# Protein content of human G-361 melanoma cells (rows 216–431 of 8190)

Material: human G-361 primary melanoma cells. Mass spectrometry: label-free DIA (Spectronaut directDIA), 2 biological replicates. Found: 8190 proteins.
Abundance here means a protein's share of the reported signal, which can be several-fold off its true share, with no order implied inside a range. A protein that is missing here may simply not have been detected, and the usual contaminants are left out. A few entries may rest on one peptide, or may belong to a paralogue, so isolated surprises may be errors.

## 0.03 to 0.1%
ATP-citrate synthase (ACLY); Cytosolic acyl coenzyme A thioester hydrolase (ACOT7); Low molecular weight phosphotyrosine protein phosphatase (ACP1); Fatty acid CoA ligase Acsl3 (ACSL3); Alpha-actinin-4 (ACTN4); Actin-related protein 3 (ACTR3); Proteasomal ubiquitin receptor ADRM1 (ADRM1); Neuroblast differentiation-associated protein AHNAK (AHNAK); Apoptosis-inducing factor 1, mitochondrial (AIFM1); Aldo-keto reductase family 1 member B1 (AKR1B1); Ankyrin repeat and KH domain-containing protein 1 (ANKHD1); AP-2 complex subunit beta (AP2B1); DNA repair nuclease/redox regulator APEX1 (APEX1); Adenine phosphoribosyltransferase (APRT); Actin-related protein 2/3 complex subunit 3 (ARPC3); Actin-related protein 2/3 complex subunit 4 (ARPC4).
ATPase family AAA domain-containing protein 3A (ATAD3A); Bifunctional purine biosynthesis protein ATIC (ATIC); Sodium/potassium-transporting ATPase subunit beta-3 (ATP1B3); V-type proton ATPase subunit B, brain isoform (ATP6V1B2); Barrier-to-autointegration factor (BANF1); Biliverdin reductase A (BLVRA); Uncharacterized protein C10orf67, mitochondrial (C10orf67); Complement component 1 Q subcomponent-binding protein, mitochondrial (C1QBP); Caldesmon (CALD1); Calnexin (CANX); Adenylyl cyclase-associated protein 1 (CAP1); Macrophage-capping protein (CAPG); F-actin-capping protein subunit alpha-1 (CAPZA1); F-actin-capping protein subunit alpha-2 (CAPZA2); F-actin-capping protein subunit beta (CAPZB); T-complex protein 1 subunit beta (CCT2).
T-complex protein 1 subunit delta (CCT4); T-complex protein 1 subunit epsilon (CCT5); T-complex protein 1 subunit zeta (CCT6A); T-complex protein 1 subunit eta (CCT7); T-complex protein 1 subunit theta (CCT8); CD63 antigen (CD63); Hsp90 co-chaperone Cdc37 (CDC37); Cyclin-dependent kinase 2 (CDK2); CCHC-type zinc finger nucleic acid binding protein (CNBP); 2',3'-cyclic-nucleotide 3'-phosphodiesterase (CNP); Coatomer subunit alpha (COPA); Coatomer subunit gamma-2 (COPG2); Coronin-1B (CORO1B); Coactosin-like protein (COTL1); Cytochrome c oxidase subunit 5A, mitochondrial (COX5A); Cytochrome c oxidase subunit 5B, mitochondrial (COX5B).
Cytochrome c oxidase subunit 7A2, mitochondrial (COX7A2); Alpha-crystallin A chain (CRYAA); Citrate synthase, mitochondrial (CS); Cathepsin B (CTSB); Src substrate cortactin (CTTN); Acyl-CoA-binding protein (DBI); Probable ATP-dependent RNA helicase DDX5 (DDX5); Cytoplasmic dynein 1 heavy chain 1 (DYNC1H1); Elongation factor 1-delta (EEF1D); Eukaryotic translation initiation factor 2 subunit 1 (EIF2S1); Eukaryotic translation initiation factor 4B (EIF4B); Elongin-B (ELOB); Ephrin type-B receptor 4 (EPHB4); Endoplasmic reticulum resident protein 29 (ERP29); Endoplasmic reticulum resident protein 44 (ERP44); Electron transfer flavoprotein subunit alpha, mitochondrial (ETFA).
Electron transfer flavoprotein subunit beta (ETFB); Fatty acid synthase (FASN); Ubiquitin-like FUBI-ribosomal protein eS30 fusion protein (FAU); Peptidyl-prolyl cis-trans isomerase FKBP10 (FKBP10); Peptidyl-prolyl cis-trans isomerase FKBP1A (FKBP1A); Peptidyl-prolyl cis-trans isomerase FKBP4 (FKBP4); Glucose-6-phosphate 1-dehydrogenase (G6PD); Neutral alpha-glucosidase AB (GANAB); Glycine--tRNA ligase (GARS1); Guanine nucleotide-binding protein G(I)/G(S)/G(T) subunit beta-2 (GNB2); Aspartate aminotransferase, mitochondrial (GOT2); Glycerol-3-phosphate dehydrogenase, mitochondrial (GPD2); Transmembrane glycoprotein NMB (GPNMB); Glutathione S-transferase P (GSTP1); Histone H2A type 2-B (H2AC21); Vigilin (HDLBP).
Adenosine 5'-monophosphoramidase HINT1 (HINT1); Heterogeneous nuclear ribonucleoprotein R (HNRNPR); 3-hydroxyacyl-CoA dehydrogenase type-2 (HSD17B10); Interleukin enhancer-binding factor 2 (ILF2); Interleukin enhancer-binding factor 3 (ILF3); Importin-5 (IPO5); Ras GTPase-activating-like protein IQGAP1 (IQGAP1); Lysosome-associated membrane glycoprotein 1 (LAMP1); Lysosome-associated membrane glycoprotein 2 (LAMP2); Leucine-rich PPR motif-containing protein, mitochondrial (LRPPRC); Leucine-rich repeat-containing protein 59 (LRRC59); Melanoma-associated antigen D2 (MAGED2); Alpha-mannosidase 2C1 (MAN2C1); Microtubule-associated protein 4 (MAP4); Mitogen-activated protein kinase 1 (MAPK1); Matrin-3 (MATR3).
Moesin (MSN); Cytochrome c oxidase subunit 2 (MT-CO2); Mitochondrial carrier homolog 2 (MTCH2); Myotrophin (MTPN); Myosin-14 (MYH14); Myosin-9 (MYH9); Myosin regulatory light chain 12B (MYL12B/MYL12A); Myosin light polypeptide 6 (MYL6); Myosin light chain 6B (MYL6B); Nascent polypeptide-associated complex subunit alpha, muscle-specific form (NACA); Nicotinamide phosphoribosyltransferase (NAMPT); Nucleosome assembly protein 1-like 1 (NAP1L1); Asparagine--tRNA ligase, cytoplasmic (NARS1); NAD(P)H-hydrate epimerase (NAXE); Cytochrome c oxidase subunit NDUFA4 (NDUFA4); Nucleoside diphosphate kinase A (NME1).
Nucleolar protein 58 (NOP58); Origin recognition complex subunit 1 (ORC1); Proliferation-associated protein 2G4 (PA2G4); Polyadenylate-binding protein 1 (PABPC1); Poly [ADP-ribose] polymerase 1 (PARP1); Proliferating cell nuclear antigen (PCNA); Pyruvate dehydrogenase E1 component subunit alpha, somatic form, mitochondrial (PDHA1); Protein disulfide-isomerase A4 (PDIA4); Protein disulfide-isomerase A6 (PDIA6); Xaa-Pro dipeptidase (PEPD); ATP-dependent 6-phosphofructokinase, muscle type (PFKM); 6-phosphogluconolactonase (PGLS); Prohibitin-2 (PHB2); D-3-phosphoglycerate dehydrogenase (PHGDH); Plectin (PLEC); Plastin-3 (PLS3).
Serine/threonine-protein phosphatase PP1-alpha catalytic subunit (PPP1CA); Thioredoxin-dependent peroxide reductase, mitochondrial (PRDX3); DNA-dependent protein kinase catalytic subunit (PRKDC); Protein arginine N-methyltransferase 1 (PRMT1); Proteasome subunit alpha type-1 (PSMA1); Proteasome subunit alpha type-7 (PSMA7); Proteasome subunit beta type-2 (PSMB2); 26S proteasome regulatory subunit 6B (PSMC4); 26S proteasome non-ATPase regulatory subunit 14 (PSMD14); Prostaglandin E synthase 3 (PTGES3); Glycogen phosphorylase, brain form (PYGB); Ras-related protein Rab-11B (RAB11B); Ran-specific GTPase-activating protein (RANBP1); RNA-binding protein 12 (RBM12); Reticulocalbin-1 (RCN1); ATP-dependent DNA helicase Q1 (RECQL).
Transforming protein RhoA (RHOA); mRNA cap guanine-N(7) methyltransferase (RNMT); Large ribosomal subunit protein uL16 (RPL10); Large ribosomal subunit protein uL1 (RPL10A); Large ribosomal subunit protein eL14 (RPL14); Large ribosomal subunit protein uL22 (RPL17); Large ribosomal subunit protein uL14 (RPL23); Ribosomal protein uL24-like (RPL26L1); Large ribosomal subunit protein eL28 (RPL28); Large ribosomal subunit protein eL29 (RPL29); Large ribosomal subunit protein eL32 (RPL32); Large ribosomal subunit protein eL34 (RPL34); Large ribosomal subunit protein eL38 (RPL38); Large ribosomal subunit protein uL18 (RPL5); Dolichyl-diphosphooligosaccharide--protein glycosyltransferase subunit 1 (RPN1); Small ribosomal subunit protein uS17 (RPS11).
Small ribosomal subunit protein uS11 (RPS14); Small ribosomal subunit protein uS8 (RPS15A); Small ribosomal subunit protein uS9 (RPS16); Small ribosomal subunit protein eS17 (RPS17); Small ribosomal subunit protein eS21 (RPS21); Small ribosomal subunit protein eS26 (RPS26); Small ribosomal subunit protein eS28 (RPS28); Small ribosomal subunit protein eS4, X isoform (RPS4X); Small ribosomal subunit protein uS7 (RPS5); Small ribosomal subunit protein uS4 (RPS9); RuvB-like 1 (RUVBL1); RuvB-like 2 (RUVBL2); Protein S100-A10 (S100A10); Lysosome membrane protein 2 (SCARB2); Septin-2 (SEPTIN2); Septin-7 (SEPTIN7).
Septin-9 (SEPTIN9); Splicing factor 3B subunit 2 (SF3B2); S-phase kinase-associated protein 1 (SKP1); Solute carrier family 25 member 3 (SLC25A3); U1 small nuclear ribonucleoprotein A (SNRPA); Small nuclear ribonucleoprotein-associated proteins B and B' (SNRPB); Small nuclear ribonucleoprotein Sm D3 (SNRPD3); NHP2-like protein 1 (SNU13); Serine/arginine-rich splicing factor 6 (SRSF6); Serine/arginine-rich splicing factor 7 (SRSF7); Lupus La protein (SSB); Hsc70-interacting protein (ST13); Stathmin (STMN1); Stomatin (STOM); Activated RNA polymerase II transcriptional coactivator p15 (SUB1); Small ubiquitin-related modifier 3 (SUMO3).
Heterogeneous nuclear ribonucleoprotein Q (SYNCRIP); Nesprin-1 (SYNE1); Transforming acidic coiled-coil-containing protein 2 (TACC2); TATA-binding protein-associated factor 2N (TAF15); Threonine--tRNA ligase 1, cytoplasmic (TARS1); Tubulin-specific chaperone A (TBCA); Mitochondrial import inner membrane translocase subunit Tim13 (TIMM13); Tumor protein D54 (TPD52L2); Tubulin beta-3 chain (TUBB3); Elongation factor Tu, mitochondrial (TUFM); Ubiquitin-conjugating enzyme E2 N (UBE2N); Ubiquitin-conjugating enzyme E2 variant 1 (UBE2V1); Uridine phosphorylase 1 (UPP1); Cytochrome b-c1 complex subunit 1, mitochondrial (UQCRC1); Cytochrome b-c1 complex subunit 2, mitochondrial (UQCRC2); Cytochrome b-c1 complex subunit Rieske, mitochondrial (UQCRFS1).
Ubiquitin carboxyl-terminal hydrolase 14 (USP14); Valine--tRNA ligase (VARS1); Transitional endoplasmic reticulum ATPase (VCP); Non-selective voltage-gated ion channel VDAC2 (VDAC2); Y-box-binding protein 1 (YBX1); 14-3-3 protein eta (YWHAH); 14-3-3 protein theta (YWHAQ); Zinc finger and BTB domain-containing protein 37 (ZBTB37).